rlmL Ribosomal RNA large subunit methyltransferase K/L in Francisella tularensis [A0Q621]

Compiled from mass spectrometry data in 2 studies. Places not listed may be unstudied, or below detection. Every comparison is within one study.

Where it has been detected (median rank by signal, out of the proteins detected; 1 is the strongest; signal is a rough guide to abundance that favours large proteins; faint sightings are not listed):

• cultured cells [no. 620 of 1300 (1 study)]

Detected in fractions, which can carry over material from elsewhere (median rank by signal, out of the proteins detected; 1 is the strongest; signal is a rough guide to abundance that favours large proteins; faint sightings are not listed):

• cultured cells, membranes [no. 260 of 1100 (1 study)]

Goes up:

• membrane-enriched fraction of Francisella tularensis subsp. novicida U112 cultures | lpxD1 null mutant vs wild type, both at 18 °C | 2-fold (n=3)
• membrane-enriched fraction of Francisella tularensis subsp. novicida U112 cultures | lpxD1 null mutant vs wild type, both at 21 °C | 1.9-fold (n=3)
• membrane-enriched fraction of Francisella tularensis subsp. novicida U112 cultures | lpxD1 null mutant vs wild type, both at 25 °C | 1.7-fold (n=3)